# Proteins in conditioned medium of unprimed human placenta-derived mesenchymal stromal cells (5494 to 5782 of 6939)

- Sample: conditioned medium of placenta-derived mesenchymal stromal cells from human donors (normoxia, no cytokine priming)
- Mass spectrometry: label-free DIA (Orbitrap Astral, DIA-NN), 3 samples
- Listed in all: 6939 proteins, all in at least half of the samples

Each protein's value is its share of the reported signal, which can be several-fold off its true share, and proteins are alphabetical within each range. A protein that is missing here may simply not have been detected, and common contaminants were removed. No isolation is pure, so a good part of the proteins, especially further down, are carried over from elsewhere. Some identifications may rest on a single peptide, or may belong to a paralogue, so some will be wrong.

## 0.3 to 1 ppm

| gene | accession | name |
| --- | --- | --- |
| A2ML1 | A8K2U0 | Alpha-2-macroglobulin-like protein 1 |
| AADAC | P22760 | Arylacetamide deacetylase |
| ABCC5 | O15440 | ATP-binding cassette sub-family C member 5 |
| ABCG2 | Q9UNQ0 | Broad substrate specificity ATP-binding cassette transporter ABCG2 |
| ABHD16A | O95870 | Phosphatidylserine lipase ABHD16A |
| ACAD11 | Q709F0 | Acyl-CoA dehydrogenase family member 11 |
| ADAMTS19 | Q8TE59 | A disintegrin and metalloproteinase with thrombospondin motifs 19 |
| ADAMTS6 | Q9UKP5 | A disintegrin and metalloproteinase with thrombospondin motifs 6 |
| ADARB1 | P78563 | Double-stranded RNA-specific editase 1 |
| ADCY7 | P51828 | Adenylate cyclase type 7 |
| AHCYL2 | Q96HN2 | Adenosylhomocysteinase 3 |
| ANKLE2 | Q86XL3 | Ankyrin repeat and LEM domain-containing protein 2 |
| AP1G2 | O75843 | AP-1 complex subunit gamma-like 2 |
| APCDD1L | Q8NCL9 | Protein APCDD1-like |
| APH1B | Q8WW43 | Gamma-secretase subunit APH-1B |
| APOBEC3B | Q9UH17 | DNA dC->dU-editing enzyme APOBEC-3B |
| APOBEC3G | Q9HC16 | DNA dC->dU-editing enzyme APOBEC-3G |
| APOOL | Q6UXV4 | MICOS complex subunit MIC27 |
| ARL6IP4 | Q66PJ3 | ADP-ribosylation factor-like protein 6-interacting protein 4 |
| ARSJ | Q5FYB0 | Arylsulfatase J |
| ATAD1 | Q8NBU5 | Outer mitochondrial transmembrane helix translocase |
| ATE1 | O95260 | Arginyl-tRNA--protein transferase 1 |
| ATF7IP | Q6VMQ6 | Activating transcription factor 7-interacting protein 1 |
| ATP11A | P98196 | Phospholipid-transporting ATPase IH |
| ATP8B2 | P98198 | Phospholipid-transporting ATPase ID |
| ATRX | P46100 | Transcriptional regulator ATRX |
| ATXN3 | P54252 | Ataxin-3 |
| B4GALT5 | O43286 | Beta-1,4-galactosyltransferase 5 |
| BBS7 | Q8IWZ6 | BBSome complex member BBS7 |
| BMPR2 | Q13873 | Bone morphogenetic protein receptor type-2 |
| BRAF | P15056 | Serine/threonine-protein kinase B-raf |
| BSDC1 | Q9NW68 | BSD domain-containing protein 1 |
| BTN3A3 | O00478 | Butyrophilin subfamily 3 member A3 |
| CAB39L | Q9H9S4 | Calcium-binding protein 39-like |
| CADPS | Q9ULU8 | Calcium-dependent secretion activator 1 |
| CBARP | Q8N350 | Voltage-dependent calcium channel beta subunit-associated regulatory protein |
| CDK2 | P24941 | Cyclin-dependent kinase 2 |
| CDK7 | P50613 | Cyclin-dependent kinase 7 |
| CDKN2B | P42772 | Cyclin-dependent kinase 4 inhibitor B |
| CFDP1 | Q9UEE9 | Craniofacial development protein 1 |
| CHD3 | Q12873 | Chromodomain-helicase-DNA-binding protein 3 |
| CHMP7 | Q8WUX9 | Charged multivesicular body protein 7 |
| CIP2A | Q8TCG1 | Protein CIP2A |
| COL25A1 | Q9BXS0 | Collagen alpha-1(XXV) chain |
| COQ9 | O75208 | Ubiquinone biosynthesis protein COQ9, mitochondrial |
| COX7A2L | O14548 | Cytochrome c oxidase subunit 7A2-like, mitochondrial |
| CPNE2 | Q96FN4 | Copine-2 |
| CTF1 | Q16619 | Cardiotrophin-1 |
| CXorf38 | Q8TB03 | Uncharacterized protein CXorf38 |
| CYBA | P13498 | Cytochrome b-245 light chain |
| DCAF5 | Q96JK2 | DDB1- and CUL4-associated factor 5 |
| DCUN1D5 | Q9BTE7 | DCN1-like protein 5 |
| DDX19B | Q9UMR2 | ATP-dependent RNA helicase DDX19B |
| DENND4C | Q5VZ89 | DENN domain-containing protein 4C |
| DIDO1 | Q9BTC0 | Death-inducer obliterator 1 |
| DMD | P11532 | Dystrophin |
| DMXL2 | Q8TDJ6 | DmX-like protein 2 |
| DNAJB12 | Q9NXW2 | DnaJ homolog subfamily B member 12 |
| DNAJB14 | Q8TBM8 | DnaJ homolog subfamily B member 14 |
| DNAL1 | Q4LDG9 | Dynein axonemal light chain 1 |
| DOCK10 | Q96BY6 | Dedicator of cytokinesis protein 10 |
| DPM3 | Q9P2X0 | Dolichol-phosphate mannosyltransferase subunit 3 |
| DPYSL4 | O14531 | Dihydropyrimidinase-related protein 4 |
| DSE | Q9UL01 | Dermatan-sulfate epimerase |
| DVL2 | O14641 | Segment polarity protein dishevelled homolog DVL-2 |
| DYM | Q7RTS9 | Dymeclin |
| DYRK1A | Q13627 | Dual specificity tyrosine-phosphorylation-regulated kinase 1A |
| EEPD1 | Q7L9B9 | Endonuclease/exonuclease/phosphatase family domain-containing protein 1 |
| EFNA4 | P52798 | Ephrin-A4 |
| ELP6 | Q0PNE2 | Elongator complex protein 6 |
| EMC10 | Q5UCC4 | ER membrane protein complex subunit 10 |
| ENDOG | Q14249 | Endonuclease G, mitochondrial |
| ERBB2 | P04626 | Receptor tyrosine-protein kinase erbB-2 |
| ERCC2 | P18074 | General transcription and DNA repair factor IIH helicase subunit XPD |
| ERCC3 | P19447 | General transcription and DNA repair factor IIH helicase/translocase subunit XPB |
| F11R | Q9Y624 | Junctional adhesion molecule A |
| FAM171A1 | Q5VUB5 | Protein FAM171A1 |
| FARP2 | O94887 | FERM, ARHGEF and pleckstrin domain-containing protein 2 |
| FBXL20 | Q96IG2 | F-box/LRR-repeat protein 20 |
| FBXL8 | Q96CD0 | F-box/LRR-repeat protein 8 |
| FBXO2 | Q9UK22 | F-box only protein 2 |
| FNBP4 | Q8N3X1 | Formin-binding protein 4 |
| GDF6 | Q6KF10 | Growth/differentiation factor 6 |
| GFER | P55789 | FAD-linked sulfhydryl oxidase ALR |
| GHITM | Q9H3K2 | Growth hormone-inducible transmembrane protein |
| GINM1 | Q9NU53 | Glycoprotein integral membrane protein 1 |
| GINS4 | Q9BRT9 | DNA replication complex GINS protein SLD5 |
| GLRX5 | Q86SX6 | Glutaredoxin-related protein 5, mitochondrial |
| GPN1 | Q9HCN4 | GPN-loop GTPase 1 |
| GPR89A/GPR89B | B7ZAQ6 | Golgi pH regulator A |
| GRAMD2B | Q96HH9 | GRAM domain-containing protein 2B |
| GRK2 | P25098 | Beta-adrenergic receptor kinase 1 |
| GTF3C1 | Q12789 | General transcription factor 3C polypeptide 1 |
| HACL1 | Q9UJ83 | 2-hydroxyacyl-CoA lyase 1 |
| HCCS | P53701 | Holocytochrome c-type synthase |
| HDDC3 | Q8N4P3 | Guanosine-3',5'-bis(diphosphate) 3'-pyrophosphohydrolase MESH1 |
| HEATR5B | Q9P2D3 | HEAT repeat-containing protein 5B |
| HERC2 | O95714 | E3 ubiquitin-protein ligase HERC2 |
| HFE | Q30201 | Hereditary hemochromatosis protein |
| HMSD | A8MTL9 | Serpin-like protein HMSD |
| HOMER1 | Q86YM7 | Homer protein homolog 1 |
| IDNK | Q5T6J7 | Probable gluconokinase |
| IFITM3 | Q01628 | Interferon-induced transmembrane protein 3 |
| IFT22 | Q9H7X7 | Intraflagellar transport protein 22 homolog |
| IFT74 | Q96LB3 | Intraflagellar transport protein 74 homolog |
| IFT81 | Q8WYA0 | Intraflagellar transport protein 81 homolog |
| IL36G | Q9NZH8 | Interleukin-36 gamma |
| IMP3 | Q9NV31 | U3 small nucleolar ribonucleoprotein protein IMP3 |
| INHBE | P58166 | Inhibin beta E chain |
| INPP5K | Q9BT40 | Inositol polyphosphate 5-phosphatase K |
| INTS7 | Q9NVH2 | Integrator complex subunit 7 |
| IQGAP2 | Q13576 | Ras GTPase-activating-like protein IQGAP2 |
| ITSN2 | Q9NZM3 | Intersectin-2 |
| KDM2A | Q9Y2K7 | Lysine-specific demethylase 2A |
| KDM4A | O75164 | Lysine-specific demethylase 4A |
| KIF7 | Q2M1P5 | Kinesin-like protein KIF7 |
| KLC3 | Q6P597 | Kinesin light chain 3 |
| KRIT1 | O00522 | Krev interaction trapped protein 1 |
| KRTCAP2 | Q8N6L1 | Dolichyl-diphosphooligosaccharide--protein glycosyltransferase subunit KCP2 |
| KSR1 | Q8IVT5 | Kinase suppressor of Ras 1 |
| LACC1 | Q8IV20 | Purine nucleoside phosphorylase LACC1 |
| LGALSL | Q3ZCW2 | Galectin-related protein |
| LIMK1 | P53667 | LIM domain kinase 1 |
| LINGO2 | Q7L985 | Leucine-rich repeat and immunoglobulin-like domain-containing nogo receptor-interacting protein 2 |
| LRCH1 | Q9Y2L9 | Leucine-rich repeat and calponin homology domain-containing protein 1 |
| LRRC8D | Q7L1W4 | Volume-regulated anion channel subunit LRRC8D |
| LSM14A | Q8ND56 | Protein LSM14 homolog A |
| LYST | Q99698 | Lysosomal-trafficking regulator |
| MAGED1 | Q9Y5V3 | Melanoma-associated antigen D1 |
| MAN2C1 | Q9NTJ4 | Alpha-mannosidase 2C1 |
| MANBAL | Q9NQG1 | Protein MANBAL |
| MAPKAP1 | Q9BPZ7 | Target of rapamycin complex 2 subunit MAPKAP1 |
| MBLAC2 | Q68D91 | Acyl-coenzyme A thioesterase MBLAC2 |
| MCUB | Q9NWR8 | Calcium uniporter regulatory subunit MCUb, mitochondrial |
| MECP2 | P51608 | Methyl-CpG-binding protein 2 |
| MED14 | O60244 | Mediator of RNA polymerase II transcription subunit 14 |
| MED17 | Q9NVC6 | Mediator of RNA polymerase II transcription subunit 17 |
| MED29 | Q9NX70 | Mediator of RNA polymerase II transcription subunit 29 |
| METTL16 | Q86W50 | RNA N(6)-adenosine-methyltransferase METTL16 |
| MIA2 | Q96PC5 | Melanoma inhibitory activity protein 2 |
| MIER1 | Q8N108 | Mesoderm induction early response protein 1 |
| MIGA2 | Q7L4E1 | Mitoguardin 2 |
| MILR1 | Q7Z6M3 | Allergin-1 |
| MKLN1 | Q9UL63 | Muskelin |
| MOCS3 | O95396 | Adenylyltransferase and sulfurtransferase MOCS3 |
| MORF4L2 | Q15014 | Mortality factor 4-like protein 2 |
| MPHOSPH8 | Q99549 | M-phase phosphoprotein 8 |
| MROH1 | Q8NDA8 | Maestro heat-like repeat-containing protein family member 1 |
| MRPL28 | Q13084 | Large ribosomal subunit protein bL28m |
| MRPL35 | Q9NZE8 | Large ribosomal subunit protein bL35m |
| MRPL41 | Q8IXM3 | Large ribosomal subunit protein mL41 |
| MRPL57 | Q9BQC6 | Large ribosomal subunit protein mL63 |
| MRPS16 | Q9Y3D3 | Small ribosomal subunit protein bS16m |
| MSI2 | Q96DH6 | RNA-binding protein Musashi homolog 2 |
| MSRB2 | Q9Y3D2 | Methionine-R-sulfoxide reductase B2, mitochondrial |
| MT-ND2 | P03891 | NADH-ubiquinone oxidoreductase chain 2 |
| MT1F | P04733 | Metallothionein-1F |
| MT1L | Q93083 | Metallothionein-1L |
| MTRES1 | Q9P0P8 | Mitochondrial transcription rescue factor 1 |
| NCBP3 | Q53F19 | Nuclear cap-binding protein subunit 3 |
| NDC80 | O14777 | Kinetochore protein NDC80 homolog |
| NELL2 | Q99435 | Protein kinase C-binding protein NELL2 |
| NGDN | Q8NEJ9 | Neuroguidin |
| NGLY1 | Q96IV0 | Peptide-N(4)-(N-acetyl-beta-glucosaminyl)asparagine amidase |
| NOL10 | Q9BSC4 | Nucleolar protein 10 |
| NRF1 | Q16656 | Nuclear respiratory factor 1 |
| NSA2 | O95478 | Ribosome biogenesis protein NSA2 homolog |
| NT5C3A | Q9H0P0 | Cytosolic 5'-nucleotidase 3A |
| NUBP1 | P53384 | Cytosolic Fe-S cluster assembly factor NUBP1 |
| NUP35 | Q8NFH5 | Nucleoporin NUP35 |
| OARD1 | Q9Y530 | ADP-ribose glycohydrolase OARD1 |
| OGFRL1 | Q5TC84 | Opioid growth factor receptor-like protein 1 |
| OPHN1 | O60890 | Oligophrenin-1 |
| ORMDL2 | Q53FV1 | ORM1-like protein 2 |
| PARG | Q86W56 | Poly(ADP-ribose) glycohydrolase |
| PCCB | P05166 | Propionyl-CoA carboxylase beta chain, mitochondrial |
| PDE4DIP | Q5VU43 | Myomegalin |
| PDRG1 | Q9NUG6 | p53 and DNA damage-regulated protein 1 |
| PEAK1 | Q9H792 | Inactive tyrosine-protein kinase PEAK1 |
| PHF6 | Q8IWS0 | PHD finger protein 6 |
| PHIP | Q8WWQ0 | PH-interacting protein |
| PIK3C2A | O00443 | Phosphatidylinositol 4-phosphate 3-kinase C2 domain-containing subunit alpha |
| PLCB4 | Q15147 | 1-phosphatidylinositol 4,5-bisphosphate phosphodiesterase beta-4 |
| PLEKHF1 | Q96S99 | Pleckstrin homology domain-containing family F member 1 |
| POLA1 | P09884 | DNA polymerase alpha catalytic subunit |
| POLD3 | Q15054 | DNA polymerase delta subunit 3 |
| POLR2F | P61218 | DNA-directed RNA polymerases I, II, and III subunit RPABC2 |
| POMP | Q9Y244 | Proteasome maturation protein |
| POP4 | O95707 | Ribonuclease P protein subunit p29 |
| PPOX | P50336 | Protoporphyrinogen oxidase |
| PPP1R11 | O60927 | E3 ubiquitin-protein ligase PPP1R11 |
| PPP2R5A | Q15172 | Serine/threonine-protein phosphatase 2A 56 kDa regulatory subunit alpha isoform |
| PPP3CC | P48454 | Serine/threonine-protein phosphatase 2B catalytic subunit gamma isoform |
| PRC1 | O43663 | Protein regulator of cytokinesis 1 |
| PRELP | P51888 | Prolargin |
| PRMT9 | Q6P2P2 | Protein arginine N-methyltransferase 9 |
| PRUNE1 | Q86TP1 | Exopolyphosphatase PRUNE1 |
| PTPN13 | Q12923 | Tyrosine-protein phosphatase non-receptor type 13 |
| PTPN2 | P17706 | Tyrosine-protein phosphatase non-receptor type 2 |
| RAB30 | Q15771 | Ras-related protein Rab-30 |
| RAPGEF2 | Q9Y4G8 | Rap guanine nucleotide exchange factor 2 |
| RARS2 | Q5T160 | Probable arginine--tRNA ligase, mitochondrial |
| RBM19 | Q9Y4C8 | Probable RNA-binding protein 19 |
| RBM7 | Q9Y580 | RNA-binding protein 7 |
| RELT | Q969Z4 | Tumor necrosis factor receptor superfamily member 19L |
| RFC3 | P40938 | Replication factor C subunit 3 |
| RHBDF2 | Q6PJF5 | Inactive rhomboid protein 2 |
| RHOBTB3 | O94955 | Rho-related BTB domain-containing protein 3 |
| RIOK1 | Q9BRS2 | Serine/threonine-protein kinase RIO1 |
| RIOX2 | Q8IUF8 | Ribosomal oxygenase 2 |
| RIT1 | Q92963 | GTP-binding protein Rit1 |
| RMND5A | Q9H871 | E3 ubiquitin-protein transferase RMND5A |
| RNASEL | Q05823 | 2-5A-dependent ribonuclease |
| RNF2 | Q99496 | E3 ubiquitin-protein ligase RING2 |
| RPP14 | O95059 | Ribonuclease P protein subunit p14 |
| RPS6KA4 | O75676 | Ribosomal protein S6 kinase alpha-4 |
| RPUSD2 | Q8IZ73 | Pseudouridylate synthase RPUSD2 |
| RRAD | P55042 | GTP-binding protein RAD |
| RUNX1 | Q01196 | Runt-related transcription factor 1 |
| SCGB1D2 | O95969 | Secretoglobin family 1D member 2 |
| SDC2 | P34741 | Syndecan-2 |
| SEC22A | Q96IW7 | Vesicle-trafficking protein SEC22a |
| SEPHS2 | Q99611 | Selenide, water dikinase 2 |
| SFT2D2 | O95562 | Vesicle transport protein SFT2B |
| SHARPIN | Q9H0F6 | Sharpin |
| SHKBP1 | Q8TBC3 | SH3KBP1-binding protein 1 |
| SIRPB1 | O00241 | Signal-regulatory protein beta-1 |
| SIRT2 | Q8IXJ6 | NAD-dependent protein deacetylase sirtuin-2 |
| SLC19A1 | P41440 | Reduced folate transporter |
| SLC22A3 | O75751 | Solute carrier family 22 member 3 |
| SLC27A1 | Q6PCB7 | Long-chain fatty acid transport protein 1 |
| SLC2A10 | O95528 | Solute carrier family 2, facilitated glucose transporter member 10 |
| SLC35A4 | L0R6Q1 | SLC35A4 upstream open reading frame protein |
| SLC5A6 | Q9Y289 | Sodium-dependent multivitamin transporter |
| SLC8A1 | P32418 | Sodium/calcium exchanger 1 |
| SMAD5 | Q99717 | Mothers against decapentaplegic homolog 5 |
| SMYD2 | Q9NRG4 | N-lysine methyltransferase SMYD2 |
| SNF8 | Q96H20 | Vacuolar-sorting protein SNF8 |
| SNTB1 | Q13884 | Beta-1-syntrophin |
| SNX15 | Q9NRS6 | Sorting nexin-15 |
| SNX19 | Q92543 | Sorting nexin-19 |
| SNX24 | Q9Y343 | Sorting nexin-24 |
| SSBP3 | Q9BWW4 | Single-stranded DNA-binding protein 3 |
| ST3GAL6 | Q9Y274 | Type 2 lactosamine alpha-2,3-sialyltransferase |
| STARD5 | Q9NSY2 | StAR-related lipid transfer protein 5 |
| SURF1 | Q15526 | Surfeit locus protein 1 |
| SYNC | Q9H7C4 | Syncoilin |
| SYNE3 | Q6ZMZ3 | Nesprin-3 |
| TAF2 | Q6P1X5 | Transcription initiation factor TFIID subunit 2 |
| TAMM41 | Q96BW9 | Phosphatidate cytidylyltransferase, mitochondrial |
| TAX1BP1 | Q86VP1 | Tax1-binding protein 1 |
| THG1L | Q9NWX6 | Probable tRNA(His) guanylyltransferase |
| TJAP1 | Q5JTD0 | Tight junction-associated protein 1 |
| TMEM131 | Q92545 | Transmembrane protein 131 |
| TMEM161A | Q9NX61 | Transmembrane protein 161A |
| TMEM35A | Q53FP2 | Novel acetylcholine receptor chaperone |
| TMEM41B | Q5BJD5 | Transmembrane protein 41B |
| TMEM63B | Q5T3F8 | Mechanosensitive cation channel TMEM63B |
| TMF1 | P82094 | TATA element modulatory factor |
| TNFRSF1A | P19438 | Tumor necrosis factor receptor superfamily member 1A |
| TOX4 | O94842 | TOX high mobility group box family member 4 |
| TRAM1 | Q15629 | Translocating chain-associated membrane protein 1 |
| TRIM33 | Q9UPN9 | E3 ubiquitin-protein ligase TRIM33 |
| TRMT1L | Q7Z2T5 | tRNA (guanine(27)-N(2))-dimethyltransferase |
| TSR1 | Q2NL82 | Pre-rRNA-processing protein TSR1 homolog |
| TTC17 | Q96AE7 | Tetratricopeptide repeat protein 17 |
| TTC39C | Q8N584 | Tetratricopeptide repeat protein 39C |
| TTC7A | Q9ULT0 | Tetratricopeptide repeat protein 7A |
| TULP3 | O75386 | Tubby-related protein 3 |
| TUSC2 | O75896 | Tumor suppressor candidate 2 |
| UBE2T | Q9NPD8 | Ubiquitin-conjugating enzyme E2 T |
| UBIAD1 | Q9Y5Z9 | UbiA prenyltransferase domain-containing protein 1 |
| UBTD1 | Q9HAC8 | Ubiquitin domain-containing protein 1 |
| UBTD2 | Q8WUN7 | Ubiquitin domain-containing protein 2 |
| UCK2 | Q9BZX2 | Uridine-cytidine kinase 2 |
| UTP14A | Q9BVJ6 | U3 small nucleolar RNA-associated protein 14 homolog A |
| UTP6 | Q9NYH9 | U3 small nucleolar RNA-associated protein 6 homolog |
| VEGFB | P49765 | Vascular endothelial growth factor B |
| VEZT | Q9HBM0 | Vezatin |
| VPS37B | Q9H9H4 | Vacuolar protein sorting-associated protein 37B |
| WASHC2C | Q9Y4E1 | WASH complex subunit 2C |
| WDR91 | A4D1P6 | WD repeat-containing protein 91 |
| XYLB | O75191 | Xylulose kinase |
| YBX3 | P16989 | Y-box-binding protein 3 |
| YTHDF1 | Q9BYJ9 | YTH domain-containing family protein 1 |
| ZCCHC3 | Q9NUD5 | Zinc finger CCHC domain-containing protein 3 |
| ZCCHC9 | Q8N567 | Zinc finger CCHC domain-containing protein 9 |
| ZFAND6 | Q6FIF0 | AN1-type zinc finger protein 6 |
| ZNF609 | O15014 | Zinc finger protein 609 |